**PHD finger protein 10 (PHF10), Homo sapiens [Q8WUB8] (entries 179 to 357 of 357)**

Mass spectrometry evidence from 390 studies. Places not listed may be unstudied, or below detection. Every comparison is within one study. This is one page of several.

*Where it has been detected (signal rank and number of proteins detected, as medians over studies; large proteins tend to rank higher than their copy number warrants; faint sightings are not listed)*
RS4;11 cells [no. 4000 of 5800 (1 study)]
MEG-01 cells [no. 4600 of 7400 (1 study)]
melanoma cells [no. 4600 of 7400 (1 study)]
Mono-Mac-6 cells [no. 4100 of 6000 (1 study)]
SEM cells [no. 4800 of 8100 (1 study)]
iPSC-derived astrocytes (Homo sapiens with JC polyomavirus) [no. 4600 of 7600 (1 study)]
OVCAR-3 cells [no. 5000 of 8700 (2 studies, 3600 to 6400)]
EOL-1 cells [no. 4100 of 5900 (1 study)]
pancreas [no. 4300 of 6400 (1 study)]
HT-1080 cells [no. 5000 of 8500 (2 studies, 4700 to 5300)]
BT-20 cells [no. 4900 of 8100 (1 study)]
MAST109 cells [no. 5100 of 8700 (1 study)]
iPSC-derived cardiac cells [no. 4500 of 6800 (1 study)]
ARPE-19 cells [no. 5000 of 8300 (1 study)]
colorectal cancer organoids [no. 4300 of 6200 (1 study)]
A549 cells (Homo sapiens with Influenza A virus) [no. 5100 of 8800 (2 studies, 4800 to 5500)]
trophectoderm-like cells [no. 5100 of 8600 (1 study)]
MD55A3 cells [no. 4800 of 7700 (1 study)]
PSN1 cells [no. 5200 of 8900 (1 study)]
LP-1 cells [no. 5000 of 8100 (1 study)]
GAMG cells [no. 4500 of 6600 (1 study)]
SW1463 cells [no. 5100 of 8600 (1 study)]
prostate cancer organoids [no. 4700 of 7100 (1 study)]
Mast97 cells [no. 5200 of 8700 (1 study)]
PC-3 cells [no. 5000 of 8300 (2 studies, 4800 to 5300)]
LM2 cells [no. 4700 of 7100 (1 study)]
BLM cells [no. 4900 of 7700 (1 study)]
Hep3B2.1-7 cells [no. 4500 of 6600 (1 study)]
T24 cells [no. 5000 of 7700 (2 studies, 4000 to 6000)]
SK-MEL-147 cells [no. 5100 of 8000 (1 study)]
pancreatic cancer cells [no. 4800 of 7000 (2 studies, 4200 to 5400)]
HT-29 cells [no. 5500 of 9100 (3 studies, 2700 to 6800)]
Flp-In T-REx 293 cells [no. 5200 of 8300 (1 study)]
metastatic pancreatic ductal adenocarcinoma tumor [no. 4800 of 7000 (1 study)]
MFM223 and MDA-MB-231 cells [no. 4800 of 6900 (1 study)]
MEL202 R625G-DEG cells [no. 5100 of 7900 (1 study)]
embryoid bodies [no. 4900 of 7200 (1 study)]
LS1034 cells [no. 5200 of 7900 (1 study)]
bone marrow mesenchymal stem cells [no. 4900 of 7100 (1 study)]
retinal pigment epithelium [no. 4900 of 7100 (1 study)]
HFFF-TERT fibroblasts (Homo sapiens with Human betaherpesvirus 5) [no. 5200 of 7800 (1 study)]
Caco-2 cells (Homo sapiens with Severe acute respiratory syndrome coronavirus 2) [no. 5000 of 7400 (1 study)]
293T cells (Homo sapiens with Severe acute respiratory syndrome coronavirus 2) [no. 5100 of 7600 (1 study)]
mesenchymal stem cells [no. 5100 of 7500 (1 study)]
293T cells [no. 5200 of 7600 (1 study)]
colorectal tumor [no. 6000 of 10000 (1 study)]
SU.86.86 cells [no. 5400 of 7900 (1 study)]
HaCaT cells [no. 5600 of 8400 (3 studies, 3800 to 6300)]
NCI-H1975 cells [no. 5500 of 7900 (1 study)]
KCNR cells [no. 5900 of 8700 (1 study)]
iPSC-derived dopaminergic neurons [no. 6000 of 8800 (1 study)]
brain endothelial cells [no. 5900 of 8500 (1 study)]

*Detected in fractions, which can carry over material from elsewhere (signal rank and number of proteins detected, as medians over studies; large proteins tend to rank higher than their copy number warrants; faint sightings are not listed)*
HEK293 cells, chromatin [no. 1300 of 4500 (1 study)]

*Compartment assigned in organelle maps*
nucleus [NCI-H1568 cells, NCI-H1975 cells, NCI-H2009 cells, NCI-H727 cells, Flp-In 293 cells, U2OS cells, SGBS preadipocytes]
high-density nucleosol, including ribosome [HCC827 cells, MCF7 cells, NCI-H322 cells, U251 cells]

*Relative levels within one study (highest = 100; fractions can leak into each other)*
bone cancer cell lines 100, esophagus cancer cell lines 95, haematopoietic and lymphoid cancer cell lines 88, endometrium cancer cell lines 82, down to pleura cancer cell lines 37
LCC2 cells 100, MCF7 cells 94, SK-BR-3 cells 67, HCC1187 cells 66, down to HCC1937 cells 47
CAL-51 cells 100, MCF7 cells 87, T47D cells 81, SUM149PT cells 76, down to HCC38 cells 43
HT-29 cells 100, RKO cells 67, induced pluripotent stem cells 56
HPB-ALL cells 100, DND-41 cells 79, ALL-SIL cells 76, P30-OHKUBO cells 73, down to COG-LL-356h cells 38
COR-L24 cells 100, TT cells 79, KYSE-270 cells 58, SU.86.86 cells 27
induced pluripotent stem cells 100, iPSC-derived endothelial cells 15
HEK293T cells 100, U2OS cells 57, HCT116 cells 56, RPE1 cells 37
K562 cells 100, Jurkat cells 94, NCI-H2030 cells 94, SK-MEL-2 cells 90, down to A431 cells 42
HPAC cells 100, MIA PaCa-2 cells 73, Panc 10.05 cells 49, SW1990 cells 37, down to AsPC-1 cells 1
fractions of neural stem cells: nucleus 100, whole 34, cytosol 25
fractions of HEK293T cells: microsomes 100, whole 66, REEP5-positive ER membrane vesicles 38

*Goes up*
22Rv1 prostate cancer cells vs benign RWPE-1 cells, both in MEM, in human 22Rv1 prostate cancer cells vs human RWPE-1 benign prostate epithelial cells: 1.6× (n=3)
gemcitabine (20 nM, 24 h) vs untreated, in human A375 melanoma cells: 1.6× (n=3)
embryoid bodies vs iPSCs, in embryoid bodies differentiated from human hi12 iPSCs vs human hi12 induced pluripotent stem cells: 1.7× (n=3)
heat shock vs control, in crude chromatin fraction of human HEK293 cells: 1.8× (n=3)
heat shock followed by recovery vs control, in crude chromatin fraction of human HEK293 cells: 1.7× (n=3)
MLN4924 (2 µM, 24 h) vs DMSO, in human HEK293T cells: 2.1× (n=3)
chronic heat stress 39 °C for 1 day vs 37 °C, wild type, in human HEK293T cells: 1.9× (n=3)
chronic heat stress 39 °C for 1 day vs 37 °C, Hsp90α knockout, in human HEK293T cells: 1.6× (n=3)
chronic heat stress 39 °C for 4 days vs 37 °C, Hsp90α knockout, in human HEK293T cells: 1.5× (n=3)
MLN4924 vs DMSO in complete medium, in human HEK293T cells: 1.9× (n=4)
MLN4924 vs DMSO in cysteine-free medium, in human HEK293T cells: 1.8× (n=4)
FAM134A/B/C, TEX264 and CCPG1 quintuple knockout vs wild type, in day-12 induced neurons derived from human H9 embryonic stem cells: 1.3× (n=3)
iPSC 201B7 vs parental dermal fibroblasts, in human induced pluripotent stem cells 201B7 vs human dermal fibroblasts HDF1388 in culture: 3.3× (n=3)
day 7 of differentiation vs day 0 iPSCs, in human Ff-I01 iPSCs differentiated into hepatocyte-like cells in 2D culture: 1.6× (n=3)
day 9 of differentiation vs day 0 iPSCs, in human Ff-I01 iPSCs differentiated into hepatocyte-like cells in 2D culture: 1.4× (n=3)
chronic BRAF-inhibitor resistant vs parental, both DMSO-treated, in human K029A melanoma cells: 1.4× (n=3)
differentiation day 1 (24 h) vs proliferating myoblasts (day -1), in immortalized human KM155C25 skeletal muscle satellite cells: 1.4× (n=3)
large cell neuroendocrine carcinoma vs adenocarcinoma, in early-stage non-small cell lung cancer tumours: 2.2× (n=10)
10 µM TBBPS vs DMSO (8 days), in in vitro differentiated human SGBS adipocytes: 3.1× (n=4)
4 days vs 0 min of differentiation, in human pluripotent stem cells differentiating into cerebral organoids: 1.4× (n=4)
8 days vs 0 min of differentiation, in human pluripotent stem cells differentiating into cerebral organoids: 1.4× (n=4)

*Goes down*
PeS-9 (4 µM, 48 h) vs DMSO vehicle, in human 22Rv1 prostate cancer cells: 1.6× (n=3)
EBV infection (7 days) vs uninfected, in primary B cells isolated from human peripheral blood and cultured: 1.5× (n=3)
EBV infection (14 days) vs uninfected, in primary B cells isolated from human peripheral blood and cultured: 1.6× (n=3)
EBV infection (28 days) vs uninfected, in primary B cells isolated from human peripheral blood and cultured: 1.5× (n=3)
20 µM E2 vs untreated, in human BT474 breast cancer cells: 1.6× (n=4)
tazemetostat vs DMSO, wild-type HIV-1 infection, in human CD4+ T cells infected in vitro with wild-type HIV-1: 1.5× (n=6)
cortical organoids (IDMA medium) vs undifferentiated iPSCs, in 10-week cortical organoids differentiated from human induced pluripotent stem cells vs human induced pluripotent stem cells (UCLiOO017-A-1 line): 2× (n=3)
cortical organoids (BrainPhys medium) vs undifferentiated iPSCs, in 10-week cortical organoids differentiated from human induced pluripotent stem cells vs human induced pluripotent stem cells (UCLiOO017-A-1 line): 2× (n=3)
5 µM FRB44 vs untreated, in patient-derived GNS166 glioma stem cells cultured as adherent neural stem cell cultures: 1.7× (n=4)
5 µM FRB56 vs untreated, in patient-derived GNS166 glioma stem cells cultured as adherent neural stem cell cultures: 1.9× (n=4)
YRDC knockdown vs control knockdown, both in high threonine medium, in human GSC456 glioblastoma stem cells: 1.3× (n=4)
BRG1 knockout after 8 months vs early time point, in human HCT116 colorectal cancer cells: 1.3× (n=2)
auxin-induced UPF1 depletion (24 h) vs DMSO, in human HCT116 cells with auxin-inducible degron-tagged UPF1: 1.6× (n=4)
indisulam (24 h) vs DMSO, in human HCT116 cells: 1.6× (n=6)
FBXO31 D334N vs wild-type FBXO31, both induced with Shield-1 for 12 h, in FBXO31-knockout human HEK293T cells carrying Shield-1-inducible DD-FLAG-FBXO31: 1.4× (n=3)
replicative senescent vs proliferative, in NP-40-insoluble fraction of human IMR90 lung fibroblasts: 1.9× (n=4)
replicative senescent vs proliferative, both ATP-supplemented, in NP-40-insoluble fraction of human IMR90 lung fibroblasts: 1.7× (n=4)
Inflachromene (5 days) vs untreated, in proliferative early-passage human IMR90 lung fibroblasts: 2.1× (n=3)
induced hepatocytes vs iPSCs, both control, in induced hepatocytes differentiated from human iPSCs in culture vs human induced pluripotent stem cells: 1.7× (n=5)
day 7 of neuronal induction vs undifferentiated iPSCs, in human iPSC-derived cells carrying doxycycline-inducible NGN2, cultured feeder-free: 1.9× (n=3)
iPSC-derived endothelial cells (day 21) vs undifferentiated iPSCs, in human iPSC-derived endothelial cells vs human induced pluripotent stem cells: 5.9× (n=3)
day 10 of neuronal differentiation vs undifferentiated iPSCs, in human KOLF2.1J iPSCs differentiated into neurons in culture: 1.7× (n=5)
day 14 of neuronal differentiation vs undifferentiated iPSCs, in human KOLF2.1J iPSCs differentiated into neurons in culture: 2.1× (n=5)
day 17 of differentiation vs day 0 iPSCs, in human Ff-I01 iPSCs differentiated into hepatocyte-like cells in 2D culture: 1.8× (n=2)
heat shock (0 h recovery) vs mock shock, in NP-40-soluble proteins of human K562 cells: 1.7× (n=3)
TGF-β1 (10 days) vs untreated, in human MCF10A cells: 1.4× (n=2)
STARD7 shRNA knockdown vs control shRNA, in human MCF7 breast cancer cells: 2.2× (n=3)
palbociclib (7 days) vs DMSO, in serum-containing medium, in human MDA-MB-231 breast cancer cells: 1.9× (n=2)
palbociclib (7 days) vs DMSO, serum-free medium for the last 24 h, in human MDA-MB-231 breast cancer cells: 2.1× (n=3)
radioresistant vs parental (radiosensitive), in human MDA-MB-231 triple-negative breast cancer cells: 1.7× (n=3)
ONECUT2 induction with doxycycline vs uninduced, in human NCI-H510 small cell lung cancer cells with doxycycline-inducible ONECUT2: 1.7× (n=4)
day 59 duct-like organoids vs day 13 pancreatic progenitors, in pancreatic cells differentiated in vitro from human embryonic stem cell line HUES8: 1.6× (n=3)
day 8 vs day 0 of neuronal induction, 2D culture, in human ReNcell neural stem cells differentiated into neurons: 1.5× (n=2)
day 18 vs day 0 of neuronal induction, 2D culture, in human ReNcell neural stem cells differentiated into neurons: 2.3× (n=2)
day 8 vs day 0 of neuronal induction, 3D culture, in human ReNcell neural stem cells differentiated into neurons: 1.4× (n=2)
day 18 vs day 0 of neuronal induction, 3D culture, in human ReNcell neural stem cells differentiated into neurons: 1.5× (n=2)
retinoic acid in 3% FBS for 6 days vs undifferentiated, in human SH-SY5Y neuroblastoma cells: 1.8× (n=3)
retinoic acid then retinoic acid plus TPA in 3% FBS for 6 days vs undifferentiated, in human SH-SY5Y neuroblastoma cells: 1.6× (n=3)
differentiation for 10 days vs undifferentiated, wild type, in human SH-SY5Y neuroblastoma cells: 1.7× (n=3)
FB23-2 (8 µM, 24 h) vs DMSO, in patient-derived SU-DIPGXIII diffuse midline glioma cells: quantified only in DMSO control (n=3)
day 90 vs day 60, in intact dorsal forebrain-enriched telencephalic organoids grown from human H9 embryonic stem cells: 1.5× (n=3)
PMA-differentiated M0 macrophages vs undifferentiated THP-1 monocytes, in PMA-differentiated human THP-1 macrophages vs human THP-1 cells: 1.9× (n=3)

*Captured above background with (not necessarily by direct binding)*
TMEM98-BirA* pull-down vs BirA* alone, in streptavidin pull-downs of biotinylated proteins from human ARPE-19 cells stably expressing BirA* fusions: 2.6× (n=3)
PU.1-BirA vs NLS-BirA, in BirA fusion streptavidin pull-downs from human CTV-1 cells: 3.2× (n=3)
XIST RNA FISH+ labeling vs control, in streptavidin pull-downs of biotinylated proteins from fixed human cultured cells: 2.8× (n=3)
BirA*-GR pull-down vs BirA* alone, both with dexamethasone, in BioID streptavidin pull-downs of BirA*-GR from human Flp-In T-REx 293 cells vs streptavidin pull-downs of BirA* control from human Flp-In T-REx 293 cells: quantified only in GR Dex (n=2)
BirA-ADAR1 p110 vs BirA-GFP, untreated, in BioID proximity-labeling pull-downs from human Flp-In T-REx 293 cells: quantified only in p110 untreated (n=3)
BirA-ADAR1 p110 vs BirA-GFP, both interferon alpha 2a treated, in BioID proximity-labeling pull-downs from human Flp-In T-REx 293 cells: quantified only in p110 IFN (n=3)
BirA-ADAR1 p110 vs BirA-GFP, both poly(I:C) treated, in BioID proximity-labeling pull-downs from human Flp-In T-REx 293 cells: quantified only in p110 poly(I:C) (n=3)
anti-BCL7A pull-down vs IgG pull-down, cells with wild-type BCL7A, in pull-downs from human HBL-1 DLBCL cells: quantified only in BCL7A WT (n=2)
full-length RNPS1-TurboID vs NLS-TurboID control, in streptavidin pull-downs of biotinylated proteins from human HEK293 Flp-In T-REx cells expressing FLAG-TurboID constructs: quantified only in RNPS1 full-length (n=4)
RNPS1 RRM-TurboID vs NLS-TurboID control, in streptavidin pull-downs of biotinylated proteins from human HEK293 Flp-In T-REx cells expressing FLAG-TurboID constructs: quantified only in RNPS1 RRM (n=4)
AMP-Rlig1 pull-down vs bead control, unstressed cells, in pull-downs with recombinant AMP-Rlig1 from lysates of human HEK293 Rlig1-knockout cells vs pull-downs with beads alone from lysates of human HEK293 Rlig1-knockout cells: 29× (n=3)
K57A-Rlig1 pull-down vs bead control, unstressed cells, in pull-downs with recombinant K57A-Rlig1 from lysates of human HEK293 Rlig1-knockout cells vs pull-downs with beads alone from lysates of human HEK293 Rlig1-knockout cells: 11× (n=3)
AMP-Rlig1 pull-down vs bead control, menadione-treated cells, in pull-downs with recombinant AMP-Rlig1 from lysates of human HEK293 Rlig1-knockout cells vs pull-downs with beads alone from lysates of human HEK293 Rlig1-knockout cells: 200× (n=3)
K57A-Rlig1 pull-down vs bead control, menadione-treated cells, in pull-downs with recombinant K57A-Rlig1 from lysates of human HEK293 Rlig1-knockout cells vs pull-downs with beads alone from lysates of human HEK293 Rlig1-knockout cells: 64× (n=3)
BmTyr with Cu labeling vs untransfected, in human HEK293T cells, nucleus proximity-labeling samples: quantified only in BmTyr Cu (n=3)
FLAG-Nup50 (aa 1-120) pull-down vs empty vector, in anti-FLAG pull-downs from human HEK293T cells: quantified only in FLAG-Nup50 1-120 (n=3)
G4PID pull-down vs miniTurbo alone, in streptavidin pull-downs from human HEK293T cells expressing miniTurbo: 4.1× (n=3)
BRG1 immunoprecipitation vs IgG control, in nuclear extracts of human embryonic stem cell-derived retinal pigmented epithelium (hES-RPE) cells: quantified only in BRG1 IP (n=3)
anti-BAF155 pull-down vs rabbit IgG control, in co-immunoprecipitations from nuclear fractions of human LNCaP-AR cells: quantified only in BAF155 LNCaP-AR (n=2)
ERα-Flag BAR without doxycycline vs with doxycycline (ERα-Flag silenced), in anti-Flag BAR pull-downs from human MCF7-Tet-Off cells with inducible ERα-Flag: 2.9× (n=3)
ERα BAR vs no-primary-antibody control, in BAR pull-downs from human MCF7 cells: 7.6× (n=3)
anti-BAF155 pull-down vs rabbit IgG control, in co-immunoprecipitations from nuclear fractions of human NCI-H660 cells: quantified only in BAF155 H660 (n=3)

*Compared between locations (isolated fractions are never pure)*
nucleus vs cytosol, resting cells, in Homo sapiens CD4+ T cells: 2× higher (n=3)
foreskin fibroblasts vs HS980 embryonic stem cells, in Homo sapiens: 1.4× lower (n=3)
HCT116 vs HCT15 cells, both with BSA vehicle, in Homo sapiens: 1.8× lower (n=6)
nuclear fraction vs cytoplasmic fraction, in Homo sapiens HEK293F cells: 5.6× higher (n=4)
microsomes vs cell lysate, in human HEK293T cells expressing cleavable epitope-tagged REEP5: 1.5× higher (n=3)
microsomes vs cell lysate, in human HEK293T cells expressing cleavable epitope-tagged SEC61b: 1.7× higher (n=3)
HT-29 cells vs iPSCs, in Homo sapiens: 1.8× higher (n=3)
hiPS cells vs HEK293 cells, both carrying inducible KRAB-dCas9, in Homo sapiens: 4.2× lower (n=3)
nucleus vs whole cell input, in human neural stem cells: 2.9× higher (n=4)
nucleus vs cytosol, in human neural stem cells: 4× higher (n=4)
hSYN1::dTomato+ neurons vs SOX2::EGFP+ progenitors at day 40, in Homo sapiens: 1.7× lower (n=3)
hSYN1::dTomato+ neurons vs SOX2::EGFP+ progenitors at day 60, in Homo sapiens: 1.6× lower (n=3)
hSYN1::dTomato+ neurons vs SOX2::EGFP+ progenitors at day 90, in Homo sapiens: 1.3× lower (n=3)

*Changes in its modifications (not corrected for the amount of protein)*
S12 phosphorylation (Q8WUB8): LB-100 (4 µM, 12 h) vs untreated, in human SW-480 colorectal adenocarcinoma cells: quantified only in untreated (n=4)
S27 phosphorylation (Q8WUB8): 10 µM ALGERNON (72 h) vs untreated, in human U251 glioblastoma cells: 2.8× higher (n=4)
S270 phosphorylation (Q8WUB8): activation for 18 h vs unstimulated, in human Jurkat T cells: 1.6× higher (n=3)
S297 and/or S301 phosphorylation (Q8WUB8): differentiated adipocytes (solvent) vs preadipocytes, in differentiated human SGBS adipocytes at day 12 vs human SGBS preadipocytes: 1.9× lower (n=4)
S327 phosphorylation (Q8WUB8): DYRK1B-SFB overexpression (doxycycline, 36 h) vs DYRK1B control line, in human RPE1 epithelial cells: 1.7× lower (n=2)
S327 phosphorylation (Q8WUB8): additional 10% serum (10 min) vs untreated, in human SU-DHL-4 cells: 9.9× higher (n=4)
S36 phosphorylation (Q8WUB8): vvDD-IL2 vaccinia virus infection vs mock, in human PANC-1 pancreatic carcinoma cells: 1.6× higher (n=4)
S50 phosphorylation (Q8WUB8): USP7 inhibitor (2 h) vs untreated, in human retinal pigment epithelial cells: 1.4× lower (n=3)
S50 phosphorylation (Q8WUB8): USP7 inhibitor (4 h) vs untreated, in human retinal pigment epithelial cells: 1.5× lower (n=2)
S50 phosphorylation (Q8WUB8): okadaic acid vs untreated, in human retinal pigment epithelial cells: 2× lower (n=3)
S50 phosphorylation (Q8WUB8): DYRK1A(WT)-SFB overexpression vs parental, in human RPE-1 retinal pigment epithelial cells: 1.3× higher (n=4)
S50 phosphorylation (Q8WUB8): kinase-dead DYRK1A(K188R)-SFB vs wild-type DYRK1A-SFB overexpression, in human RPE-1 retinal pigment epithelial cells: 1.4× lower (n=4)
S50 phosphorylation (Q8WUB8): 4 days vs 0 min of differentiation, in human pluripotent stem cells differentiating into cerebral organoids: 1.4× higher (n=4)
S50 phosphorylation (Q8WUB8): 8 days vs 0 min of differentiation, in human pluripotent stem cells differentiating into cerebral organoids: 1.9× higher (n=4)